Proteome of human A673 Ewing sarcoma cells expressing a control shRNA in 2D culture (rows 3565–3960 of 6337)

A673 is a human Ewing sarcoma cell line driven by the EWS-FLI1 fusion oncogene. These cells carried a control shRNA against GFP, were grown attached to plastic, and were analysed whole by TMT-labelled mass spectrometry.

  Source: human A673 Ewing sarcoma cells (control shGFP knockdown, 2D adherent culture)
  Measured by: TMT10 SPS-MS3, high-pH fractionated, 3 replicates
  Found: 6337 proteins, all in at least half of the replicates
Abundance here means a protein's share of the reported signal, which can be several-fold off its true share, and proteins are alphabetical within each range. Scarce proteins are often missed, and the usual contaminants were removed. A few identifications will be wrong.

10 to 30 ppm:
gene name	protein
ABHD13	Protein ABHD13
ACAD10	Acyl-CoA dehydrogenase family member 10
ACP3	Prostatic acid phosphatase
ACTBL2	Beta-actin-like protein 2
ACTR1B	Beta-centractin
ACYP1	Acylphosphatase-1
ADRB1	Beta-1 adrenergic receptor
AFG2B	ATPase family gene 2 protein homolog B
AGFG1	Arf-GAP domain and FG repeat-containing protein 1
AK4	Adenylate kinase 4, mitochondrial
AKAP7	A-kinase anchor protein 7 isoform gamma
AKT2	RAC-beta serine/threonine-protein kinase
ALDH5A1	Succinate-semialdehyde dehydrogenase, mitochondrial
ALG10	Dol-P-Glc:Glc(2)Man(9)GlcNAc(2)-PP-Dol alpha-1,2-glucosyltransferase
ALG2	Alpha-1,3/1,6-mannosyltransferase ALG2
ALMS1	Centrosome-associated protein ALMS1
AMFR	E3 ubiquitin-protein ligase AMFR
ANKRD28	Serine/threonine-protein phosphatase 6 regulatory ankyrin repeat subunit A
ANKRD46	Ankyrin repeat domain-containing protein 46
ANKS1A	Ankyrin repeat and SAM domain-containing protein 1A
AP3S2	AP-3 complex subunit sigma-2
APOL2	Apolipoprotein L2
ARHGAP12	Rho GTPase-activating protein 12
ARL10	ADP-ribosylation factor-like protein 10
ARL2BP	ADP-ribosylation factor-like protein 2-binding protein
ARL6	ADP-ribosylation factor-like protein 6
ARL6IP6	ADP-ribosylation factor-like protein 6-interacting protein 6
ARMC2	Armadillo repeat-containing protein 2
ARMC8	Armadillo repeat-containing protein 8
ARRB2	Beta-arrestin-2
ARV1	Protein ARV1
ASB6	Ankyrin repeat and SOCS box protein 6
ATG101	Autophagy-related protein 101
ATG7	Ubiquitin-like modifier-activating enzyme ATG7
ATP5F1D	ATP synthase F(1) complex subunit delta, mitochondrial
ATPAF1	ATP synthase mitochondrial F1 complex assembly factor 1
ATPAF2	ATP synthase mitochondrial F1 complex assembly factor 2
ATRN	Attractin
BABAM1	BRISC and BRCA1-A complex member 1
BABAM2	BRISC and BRCA1-A complex member 2
BAZ2A	Bromodomain adjacent to zinc finger domain protein 2A
BCAP29	B-cell receptor-associated protein 29
BCAS2	Pre-mRNA-splicing factor SPF27
BCKDHA	2-oxoisovalerate dehydrogenase subunit alpha, mitochondrial
BCL7C	B-cell CLL/lymphoma 7 protein family member C
BICD2	Protein bicaudal D homolog 2
BLTP2	Bridge-like lipid transfer protein family member 2
BLTP3A	Bridge-like lipid transfer protein family member 3A
BRCC3	Lys-63-specific deubiquitinase BRCC36
BRD2	Bromodomain-containing protein 2
BRD3	Bromodomain-containing protein 3
C2CD5	C2 domain-containing protein 5
CAMSAP2	Calmodulin-regulated spectrin-associated protein 2
CAP2	Adenylyl cyclase-associated protein 2
CASP2	Caspase-2
CC2D1B	Coiled-coil and C2 domain-containing protein 1B
CCDC134	Coiled-coil domain-containing protein 134
CCDC51	Mitochondrial potassium channel
CCDC93	Coiled-coil domain-containing protein 93
CCNB2	G2/mitotic-specific cyclin-B2
CDIPT	CDP-diacylglycerol--inositol 3-phosphatidyltransferase
CDK2AP1	Cyclin-dependent kinase 2-associated protein 1
CDYL	Chromodomain Y-like protein
CENPE	Centromere-associated protein E
CEP170	Centrosomal protein of 170 kDa
CERS5	Ceramide synthase 5
CERS6	Ceramide synthase 6
CGGBP1	CGG triplet repeat-binding protein 1
CHCHD2	Coiled-coil-helix-coiled-coil-helix domain-containing protein 2
CHMP1B	Charged multivesicular body protein 1b
CHMP5	Charged multivesicular body protein 5
CNOT6	CCR4-NOT transcription complex subunit 6
COPS7A	COP9 signalosome complex subunit 7a
COPS7B	COP9 signalosome complex subunit 7b
COQ3	Ubiquinone biosynthesis O-methyltransferase, mitochondrial
COX11	Cytochrome c oxidase assembly protein COX11, mitochondrial
COX20	Cytochrome c oxidase assembly protein COX20, mitochondrial
CPNE7	Copine-7
CRLF3	Cytokine receptor-like factor 3
CYBC1	Cytochrome b-245 chaperone 1
CYP20A1	Cytochrome P450 20A1
DAB1	Disabled homolog 1
DAGLB	Diacylglycerol lipase-beta
DCAF1	DDB1- and CUL4-associated factor 1
DCAF8	DDB1- and CUL4-associated factor 8
DCUN1D3	DCN1-like protein 3
DDX28	Probable ATP-dependent RNA helicase DDX28
DERL2	Derlin-2
DHRS13	Dehydrogenase/reductase SDR family member 13
DHX33	ATP-dependent RNA helicase DHX33
DLG2	Disks large homolog 2
DLGAP5	Disks large-associated protein 5
DMXL1	DmX-like protein 1
DNAJC25	DnaJ homolog subfamily C member 25
DNASE2	Deoxyribonuclease-2-alpha
DPH1	2-(3-amino-3-carboxypropyl)histidine synthase subunit 1
DPYSL4	Dihydropyrimidinase-related protein 4
DR1	Protein Dr1
ELOA	Elongin-A
ELOVL4	Very long chain fatty acid elongase 4
ELOVL5	Very long chain fatty acid elongase 5
ELP6	Elongator complex protein 6
EMC6	ER membrane protein complex subunit 6
EMC8	ER membrane protein complex subunit 8
EP300	Histone acetyltransferase p300
ERCC5	DNA excision repair protein ERCC-5
ERLEC1	Endoplasmic reticulum lectin 1
ERMP1	Endoplasmic reticulum metallopeptidase 1
EYA3	Protein phosphatase EYA3
EZH2	Histone-lysine N-methyltransferase EZH2
F11R	Junctional adhesion molecule A
FAM120B	Constitutive coactivator of peroxisome proliferator-activated receptor gamma
FASTKD1	FAST kinase domain-containing protein 1, mitochondrial
FAT4	Protocadherin Fat 4
FBXO21	F-box only protein 21
FHIP2A	FHF complex subunit HOOK interacting protein 2A
FHL3	Four and a half LIM domains protein 3
FKBP1A	Peptidyl-prolyl cis-trans isomerase FKBP1A
FN3KRP	Ketosamine-3-kinase
FNTB	Protein farnesyltransferase subunit beta
FRA10AC1	Protein FRA10AC1
FUCA1	Tissue alpha-L-fucosidase
GADD45GIP1	Large ribosomal subunit protein mL64
GALK2	N-acetylgalactosamine kinase
GAP43	Neuromodulin
GATAD2A	Transcriptional repressor p66-alpha
GCAT	2-amino-3-ketobutyrate coenzyme A ligase, mitochondrial
GCSH	Glycine cleavage system H protein, mitochondrial
GGA1	ADP-ribosylation factor-binding protein GGA1
GID8	Glucose-induced degradation protein 8 homolog
GINS4	DNA replication complex GINS protein SLD5
GK	Glycerol kinase
GLE1	mRNA export factor GLE1
GNL3L	Guanine nucleotide-binding protein-like 3-like protein
GOLM2	Protein GOLM2
GPD2	Glycerol-3-phosphate dehydrogenase, mitochondrial
GPKOW	G-patch domain and KOW motifs-containing protein
GPN3	GPN-loop GTPase 3
GSPT2	Eukaryotic peptide chain release factor GTP-binding subunit ERF3B
GTF2E2	Transcription initiation factor IIE subunit beta
GTPBP6	Putative GTP-binding protein 6
H2AC18	Histone H2A type 2-A
H2AC21	Histone H2A type 2-B
HDAC3	Histone deacetylase 3
HDAC6	Protein deacetylase HDAC6
HEBP1	Heme-binding protein 1
HMCN1	Hemicentin-1
HNRNPCL1	Heterogeneous nuclear ribonucleoprotein C-like 1
HSD17B11	Estradiol 17-beta-dehydrogenase 11
HSP90AB4P	Putative heat shock protein HSP 90-beta 4
HUS1	Checkpoint protein HUS1
IER3IP1	Immediate early response 3-interacting protein 1
IFNGR1	Interferon gamma receptor 1
INPP5B	Type II inositol 1,4,5-trisphosphate 5-phosphatase
IPO13	Importin-13
ISOC2	Isochorismatase domain-containing protein 2
ITM2B	Integral membrane protein 2B
ITM2C	Integral membrane protein 2C
ITPK1	Inositol-tetrakisphosphate 1-kinase
KDELR1	ER lumen protein-retaining receptor 1
KIF1B	Kinesin-like protein KIF1B
KIFAP3	Kinesin-associated protein 3
KMT2D	Histone-lysine N-methyltransferase 2D
KYAT1	Kynurenine--oxoglutarate transaminase 1
LAMTOR3	Ragulator complex protein LAMTOR3
LDB1	LIM domain-binding protein 1
LENG8	Leukocyte receptor cluster member 8
LETMD1	LETM1 domain-containing protein 1
LGALS1	Galectin-1
LIG4	DNA ligase 4
LIN7C	Protein lin-7 homolog C
LRCH1	Leucine-rich repeat and calponin homology domain-containing protein 1
LRRC4B	Leucine-rich repeat-containing protein 4B
LSM3	U6 snRNA-associated Sm-like protein LSm3
LTV1	Protein LTV1 homolog
LYRM4	LYR motif-containing protein 4
LZIC	Protein LZIC
MAP3K4	Mitogen-activated protein kinase kinase kinase 4
MCCC1	Methylcrotonoyl-CoA carboxylase subunit alpha, mitochondrial
MCM3AP	Germinal-center associated nuclear protein
MCRIP1	Mapk-regulated corepressor-interacting protein 1
MCUB	Calcium uniporter regulatory subunit MCUb, mitochondrial
MCUR1	Mitochondrial calcium uniporter regulator 1
MELK	Maternal embryonic leucine zipper kinase
METTL14	N(6)-adenosine-methyltransferase non-catalytic subunit METTL14
MICA	MHC class I polypeptide-related sequence A
MIOS	GATOR2 complex protein MIOS
MKRN2	E3 ubiquitin-protein ligase makorin-2
MLLT11	Protein AF1q
MMAB	Corrinoid adenosyltransferase MMAB
MOCS2	Molybdopterin synthase catalytic subunit
MPG	DNA-3-methyladenine glycosylase
MPHOSPH8	M-phase phosphoprotein 8
MPV17	Mitochondrial inner membrane protein Mpv17
MRPL13	Large ribosomal subunit protein uL13m
MRPL18	Large ribosomal subunit protein uL18m
MRPL2	Large ribosomal subunit protein uL2m
MRPL28	Large ribosomal subunit protein bL28m
MRPL40	Large ribosomal subunit protein mL40
MRPL47	Large ribosomal subunit protein uL29m
MRPL49	Large ribosomal subunit protein mL49
MRPS26	Small ribosomal subunit protein mS26
MRPS6	Small ribosomal subunit protein bS6m
MRPS7	Small ribosomal subunit protein uS7m
MSI2	RNA-binding protein Musashi homolog 2
MT-ND5	NADH-ubiquinone oxidoreductase chain 5
MTMR2	Phosphatidylinositol-3,5-bisphosphate 3-phosphatase MTMR2
MTO1	5-taurinomethyluridine-[tRNA] synthase subunit MTO1, mitochondrial
MYO1D	Unconventional myosin-Id
NAA40	N-alpha-acetyltransferase 40
NAPRT	Nicotinate phosphoribosyltransferase
NDRG3	Protein NDRG3
NDUFA2	NADH dehydrogenase [ubiquinone] 1 alpha subcomplex subunit 2
NDUFB9	NADH dehydrogenase [ubiquinone] 1 beta subcomplex subunit 9
NECAP2	Adaptin ear-binding coat-associated protein 2
NEDD4L	E3 ubiquitin-protein ligase NEDD4-like
NEK6	Serine/threonine-protein kinase Nek6
NELL2	Protein kinase C-binding protein NELL2
NEPRO	Nucleolus and neural progenitor protein
NEURL4	Neuralized-like protein 4
NFIA	Nuclear factor 1 A-type
NFIC	Nuclear factor 1 C-type
NME2P1	Putative nucleoside diphosphate kinase
NMRAL1	NmrA-like family domain-containing protein 1
NRF1	Nuclear respiratory factor 1
NSMAF	Protein FAN
NUP54	Nucleoporin p54
NUP62	Nuclear pore glycoprotein p62
NXT1	NTF2-related export protein 1
OBSL1	Obscurin-like protein 1
OSBPL3	Oxysterol-binding protein-related protein 3
PACSIN2	Protein kinase C and casein kinase substrate in neurons protein 2
PALM3	Paralemmin-3
PAXIP1	PAX-interacting protein 1
PCF11	Pre-mRNA cleavage complex 2 protein Pcf11
PDCD2L	Programmed cell death protein 2-like
PDCD4	Programmed cell death protein 4
PDCL3	Phosducin-like protein 3
PDIA5	Protein disulfide-isomerase A5
PDPK1	3-phosphoinositide-dependent protein kinase 1
PDXP	Chronophin
PEA15	Astrocytic phosphoprotein PEA-15
PET100	Protein PET100 homolog, mitochondrial
PEX11B	Peroxisomal membrane protein 11B
PEX14	Peroxisomal membrane protein PEX14
PEX16	Peroxisomal membrane protein PEX16
PGP	Glycerol-3-phosphate phosphatase
PHPT1	14 kDa phosphohistidine phosphatase
PIGO	GPI ethanolamine phosphate transferase 3, catalytic subunit
PIK3CG	Phosphatidylinositol 4,5-bisphosphate 3-kinase catalytic subunit gamma isoform
PLAUR	Urokinase plasminogen activator surface receptor
POLR3E	DNA-directed RNA polymerase III subunit RPC5
PPP1R10	Serine/threonine-protein phosphatase 1 regulatory subunit 10
PPP2R5A	Serine/threonine-protein phosphatase 2A 56 kDa regulatory subunit alpha isoform
PPP4R1	Serine/threonine-protein phosphatase 4 regulatory subunit 1
PPP4R2	Serine/threonine-protein phosphatase 4 regulatory subunit 2
PPT2	Lysosomal thioesterase PPT2
PQBP1	Polyglutamine-binding protein 1
PRKRA	Interferon-inducible double-stranded RNA-dependent protein kinase activator A
PRNP	Major prion protein
PRXL2B	Prostamide/prostaglandin F synthase
PTGR2	Prostaglandin reductase 2
PUM2	Pumilio homolog 2
PURA	Transcriptional activator protein Pur-alpha
PVR	Poliovirus receptor
PXDN	Peroxidasin homolog
PYCR3	Pyrroline-5-carboxylate reductase 3
QKI	KH domain-containing RNA-binding protein QKI
RAB2B	Ras-related protein Rab-2B
RAB43	Ras-related protein Rab-43
RABEPK	Rab9 effector protein with kelch motifs
RAC2	Ras-related C3 botulinum toxin substrate 2
RARS2	Probable arginine--tRNA ligase, mitochondrial
RBM3	RNA-binding protein 3
REEP6	Receptor expression-enhancing protein 6
RGS19	Regulator of G-protein signaling 19
RIOK2	Serine/threonine-protein kinase RIO2
RIOX1	Ribosomal oxygenase 1
RMC1	Regulator of MON1-CCZ1 complex
ROR1	Inactive tyrosine-protein kinase transmembrane receptor ROR1
RPUSD4	Pseudouridylate synthase RPUSD4, mitochondrial
SAAL1	Protein SAAL1
SCD5	Stearoyl-CoA desaturase 5
SERPINB2	Plasminogen activator inhibitor 2
SERPINE2	Glia-derived nexin
SFXN2	Sideroflexin-2
SIN3B	Paired amphipathic helix protein Sin3b
SLC12A7	Solute carrier family 12 member 7
SLC20A1	Sodium-dependent phosphate transporter 1
SLC25A25	Mitochondrial adenyl nucleotide antiporter SLC25A25
SLC25A32	Solute carrier family 25 member 32
SLC2A13	Proton myo-inositol cotransporter
SLC2A3	Solute carrier family 2, facilitated glucose transporter member 3
SLC43A1	Large neutral amino acids transporter small subunit 3
SLC4A1AP	Kanadaptin
SMAD5	Mothers against decapentaplegic homolog 5
SMARCA2	SWI/SNF-related matrix-associated actin-dependent regulator of chromatin subfamily A member 2
SMG5	Nonsense-mediated mRNA decay factor SMG5
SMG7	Nonsense-mediated mRNA decay factor SMG7
SMG9	Nonsense-mediated mRNA decay factor SMG9
SMIM12	Small integral membrane protein 12
SMIM20	Small integral membrane protein 20
SNX17	Sorting nexin-17
SPAG7	Sperm-associated antigen 7
SPC24	Kinetochore protein Spc24
SPIN1	Spindlin-1
SPNS1	Protein spinster homolog 1
SPR	Sepiapterin reductase
SPRY4	Protein sprouty homolog 4
ST7	Suppressor of tumorigenicity 7 protein
STAM2	Signal transducing adapter molecule 2
STAT2	Signal transducer and activator of transcription 2
STEEP1	STING ER exit protein
STIM2	Stromal interaction molecule 2
STK38L	Serine/threonine-protein kinase 38-like
STK39	STE20/SPS1-related proline-alanine-rich protein kinase
STRN4	Striatin-4
STX16	Syntaxin-16
STX2	Syntaxin-2
SUMF2	Inactive C-alpha-formylglycine-generating enzyme 2
SUZ12	Polycomb protein SUZ12
SYVN1	E3 ubiquitin-protein ligase synoviolin
TACC3	Transforming acidic coiled-coil-containing protein 3
TAF15	TATA-binding protein-associated factor 2N
TAMM41	Phosphatidate cytidylyltransferase, mitochondrial
TENM1	Teneurin-1
THAP12	52 kDa repressor of the inhibitor of the protein kinase
TIGAR	Fructose-2,6-bisphosphatase TIGAR
TIMM10	Mitochondrial import inner membrane translocase subunit Tim10
TIMM22	Mitochondrial import inner membrane translocase subunit Tim22
TMEM132A	Transmembrane protein 132A
TMEM161A	Transmembrane protein 161A
TMEM165	Putative divalent cation/proton antiporter TMEM165
TMEM192	Transmembrane protein 192
TMEM223	Transmembrane protein 223
TMEM237	Transmembrane protein 237
TMEM41B	Transmembrane protein 41B
TMEM87B	Transmembrane protein 87B
TOP3A	DNA topoisomerase 3-alpha
TOP3B	DNA topoisomerase 3-beta-1
TOPORS	E3 ubiquitin-protein ligase Topors
TOR1A	Torsin-1A
TOR1B	Torsin-1B
TPRKB	EKC/KEOPS complex subunit TPRKB
TRAF6	TNF receptor-associated factor 6
TRAPPC11	Trafficking protein particle complex subunit 11
TRAPPC12	Trafficking protein particle complex subunit 12
TRAPPC13	Trafficking protein particle complex subunit 13
TRAPPC2B	Trafficking protein particle complex subunit 2B
TRAPPC2L	Trafficking protein particle complex subunit 2-like protein
TRAPPC6B	Trafficking protein particle complex subunit 6B
TRAPPC9	Trafficking protein particle complex subunit 9
TRIM56	E3 ubiquitin-protein ligase TRIM56
TRIO	Triple functional domain protein
TRIP10	Cdc42-interacting protein 4
TRPM4	Transient receptor potential cation channel subfamily M member 4
TSC2	Tuberin
TTC13	Tetratricopeptide repeat protein 13
TTC17	Tetratricopeptide repeat protein 17
TTC19	Tetratricopeptide repeat protein 19, mitochondrial
TTC21A	Tetratricopeptide repeat protein 21A
TTI2	TELO2-interacting protein 2
TUBB4A	Tubulin beta-4A chain
TUBGCP4	Gamma-tubulin complex component 4
TUT4	Terminal uridylyltransferase 4
TUT7	Terminal uridylyltransferase 7
TXLNG	Gamma-taxilin
UBL5	Ubiquitin-like protein 5
UBXN7	UBX domain-containing protein 7
UQCC1	Ubiquinol-cytochrome c reductase complex assembly factor 1
USP19	Ubiquitin carboxyl-terminal hydrolase 19
USP4	Ubiquitin carboxyl-terminal hydrolase 4
UTP11	Probable U3 small nucleolar RNA-associated protein 11
VCPIP1	Deubiquitinating protein VCPIP1
VMP1	Vacuole membrane protein 1
VPS41	Vacuolar protein sorting-associated protein 41 homolog
WARS2	Tryptophan--tRNA ligase, mitochondrial
WASHC2C	WASH complex subunit 2C
WBP2	WW domain-binding protein 2
WDR6	tRNA (34-2'-O)-methyltransferase regulator WDR6
WDR87	WD repeat-containing protein 87
WDR89	WD repeat-containing protein 89
WDSUB1	WD repeat, SAM and U-box domain-containing protein 1
WFS1	Wolframin
WRN	Bifunctional 3'-5' exonuclease/ATP-dependent helicase WRN
XPR1	Solute carrier family 53 member 1
YBX3	Y-box-binding protein 3
YIF1A	Protein YIF1A
YTHDC2	3'-5' RNA helicase YTHDC2
ZC3H14	Zinc finger CCCH domain-containing protein 14
ZC3H4	Zinc finger CCCH domain-containing protein 4
ZC3H7B	Zinc finger CCCH domain-containing protein 7B
ZNF532	Zinc finger protein 532
ZNF616	Zinc finger protein 616
ZNF622	Cytoplasmic 60S subunit biogenesis factor ZNF622
ZNRD2	Protein ZNRD2